**Proteins captured by an RHBDL4 substrate trap versus an alanine mutant in cultured human cells**

RHBDL4 is a rhomboid intramembrane serine protease of the endoplasmic reticulum membrane. Here its catalytic serine was replaced by the genetically encoded amino acid 2,3-diaminopropionic acid (Dap). This lets the first step of catalysis proceed but leaves the substrate fragment joined to the enzyme by a stable amide bond, so substrates co-purify with the enzyme. The comparison is against an alanine mutant, which cannot form this bond and therefore reports non-covalent background binding.

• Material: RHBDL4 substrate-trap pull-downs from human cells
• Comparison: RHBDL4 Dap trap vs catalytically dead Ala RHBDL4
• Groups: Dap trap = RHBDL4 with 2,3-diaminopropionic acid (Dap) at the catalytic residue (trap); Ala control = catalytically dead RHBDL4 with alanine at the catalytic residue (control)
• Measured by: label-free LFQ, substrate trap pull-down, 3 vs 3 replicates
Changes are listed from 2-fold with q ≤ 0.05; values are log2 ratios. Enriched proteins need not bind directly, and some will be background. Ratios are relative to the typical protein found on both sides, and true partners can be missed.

Of 717 proteins compared, 71 were enriched.

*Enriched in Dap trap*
gene	description	log2 ratio	same direction in
ERP44	Endoplasmic reticulum resident protein 44	+4.6	3/3
HSPA5	Endoplasmic reticulum chaperone BiP	+3.5	3/3
U2AF2	Splicing factor U2AF 65 kDa subunit	+2.5	3/3
NUP93	Nuclear pore complex protein Nup93	+2.4	3/3
PDIA6	Protein disulfide-isomerase A6	+2.3	3/3
HNRNPH1	Heterogeneous nuclear ribonucleoprotein H	+2.2	3/3
GLUL	Glutamine synthetase	+2.1	3/3
H2BC21/H2BC3/H2BC17/…	Histone H2B type 2-E	+2.0	3/3
MACO1	Macoilin	+1.9	3/3
CDK1	Cyclin-dependent kinase 1	+1.9	3/3
FRG1	Protein FRG1	+1.6	3/3
CCDC47	PAT complex subunit CCDC47	+1.5	3/3
XRN2	5'-3' exoribonuclease 2	+1.5	3/3
EMD	Emerin	+1.3	3/3
ALDH18A1	Delta-1-pyrroline-5-carboxylate synthase	+1.3	3/3
RBM14	RNA-binding protein 14	+1.2	3/3
HNRNPL	Heterogeneous nuclear ribonucleoprotein L	+1.2	3/3
NEDD8	Ubiquitin-like protein NEDD8	+1.2	3/3
MFN2	Mitofusin-2	+1.1	3/3
PCBP2	Poly(rC)-binding protein 2	+1.0	3/3
GANAB	Neutral alpha-glucosidase AB	+1.0	3/3
SRSF9	Serine/arginine-rich splicing factor 9	+1.0	3/3

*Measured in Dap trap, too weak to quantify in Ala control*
gene	description	replicates detected
CALU	Calumenin	3/3
DNAJC3	DnaJ homolog subfamily C member 3	3/3
P4HA1	Prolyl 4-hydroxylase subunit alpha-1	3/3
PDIA4	Protein disulfide-isomerase A4	3/3
CALR	Calreticulin	3/3
RCN2	Reticulocalbin-2	3/3
FKBP9	Peptidyl-prolyl cis-trans isomerase FKBP9	3/3
DNAJC7	DnaJ homolog subfamily C member 7	3/3
PRDX4	Peroxiredoxin-4	3/3
CRELD1	Protein disulfide isomerase CRELD1	3/3
TCHP	Trichoplein keratin filament-binding protein	3/3
WBP2	WW domain-binding protein 2	3/3
PCBP1	Poly(rC)-binding protein 1	3/3
P3H1	Prolyl 3-hydroxylase 1	3/3
HERPUD1	Homocysteine-responsive endoplasmic reticulum-resident ubiquitin-like domain member 1 protein	3/3
ATF6	Cyclic AMP-dependent transcription factor ATF-6 alpha	3/3
AZI2	5-azacytidine-induced protein 2	3/3
CLINT1	Clathrin interactor 1	3/3
RBM4	RNA-binding protein 4	3/3
IGBP1	Immunoglobulin-binding protein 1	3/3
PDIA3	Protein disulfide-isomerase A3	3/3
HNRNPH2	Heterogeneous nuclear ribonucleoprotein H2	3/3
FKBP10	Peptidyl-prolyl cis-trans isomerase FKBP10	3/3
DNAJC10	DnaJ homolog subfamily C member 10	3/3
CHMP4B	Charged multivesicular body protein 4b	3/3
DERPC	Decreased expression in renal and prostate cancer protein	3/3
AMOT	Angiomotin	3/3
SUMF2	Inactive C-alpha-formylglycine-generating enzyme 2	3/3
TNIP1	TNFAIP3-interacting protein 1	3/3
NAF1	H/ACA ribonucleoprotein complex non-core subunit NAF1	3/3
CNOT8	CCR4-NOT transcription complex subunit 8	3/3
APP	Amyloid-beta precursor protein	3/3
HYOU1	Hypoxia up-regulated protein 1	3/3
YIF1A	Protein YIF1A	3/3
YKT6	Synaptobrevin homolog YKT6	3/3
CRTAP	Cartilage-associated protein	3/3
SRP54	Signal recognition particle subunit SRP54	3/3
POLR2C	DNA-directed RNA polymerase II subunit RPB3	3/3
P4HA2	Prolyl 4-hydroxylase subunit alpha-2	3/3
SERBP1	SERPINE1 mRNA-binding protein 1	3/3
SORT1	Sortilin	3/3
CNOT2	CCR4-NOT transcription complex subunit 2	3/3
CTDNEP1	CTD nuclear envelope phosphatase 1	3/3
PREP	Prolyl endopeptidase	3/3
P4HB	Protein disulfide-isomerase	3/3
RBFOX1/RBFOX2/RBFOX3	RNA binding protein fox-1 homolog 1	3/3
SART1	U4/U6.U5 tri-snRNP-associated protein 1	3/3
SMNDC1	Survival of motor neuron-related-splicing factor 30	3/3
XYLT2	Xylosyltransferase 2	3/3

Soluble ER-lumen chaperones and folding enzymes are prominent among the enriched proteins, including ERP44, BiP (HSPA5), PDIA6, PDIA4, calreticulin, calumenin, reticulocalbin-2, DNAJC3 and peroxiredoxin-4. Several nuclear RNA-binding proteins and a histone are also enriched and may be background binders rather than substrates. This is an affinity pull-down, so the values reflect capture by the enzyme and not cellular abundance.